Glycine max LOC100788978 – Poly [ADP-ribose] polymerase

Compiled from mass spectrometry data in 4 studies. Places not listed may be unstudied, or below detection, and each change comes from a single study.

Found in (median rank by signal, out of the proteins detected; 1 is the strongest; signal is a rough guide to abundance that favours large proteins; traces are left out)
• alternative protein food; rank 150 of 4300 (1 study)
• radicle; rank 130 of 3100 (1 study)
• seed; rank 200 of 3500 (1 study)
• root; rank 1600 of 5500 (1 study)

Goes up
• radicles of germinating soybean seeds; 50 mM CaCl2 vs water: 1.6-fold (n=3)
• roots including hypocotyl of 4-day-old soybean seedlings, cultivar Enrei; flooding (2 days) vs non-flooded, in wild type: 1.8-fold (n=3)